== Transcription termination factor 2 (Ttf2) in Rattus norvegicus [A0A0G2K8A6] ==

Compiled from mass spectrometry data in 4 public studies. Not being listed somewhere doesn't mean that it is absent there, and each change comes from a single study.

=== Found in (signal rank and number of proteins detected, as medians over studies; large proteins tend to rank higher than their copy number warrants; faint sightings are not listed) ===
* oligodendrocyte precursor cells | rank 1500 of 3400 (1 study)
* heart primordium | rank 4000 of 7200 (1 study)
* primitive heart tube | rank 4100 of 7100 (1 study)
* INS-1E cells | rank 6600 of 10000 (1 study)

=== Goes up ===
* angiotumoroids of primary rat breast tumor cells co-cultured with adipose-derived microvascular fragments in low-attachment culture vs spheroids of rat adipose-derived microvascular fragments grown in low-attachment culture; angiotumoroid (tumor cells plus microvascular fragments) vs microvascular fragment spheroid: 1.7x (n=4)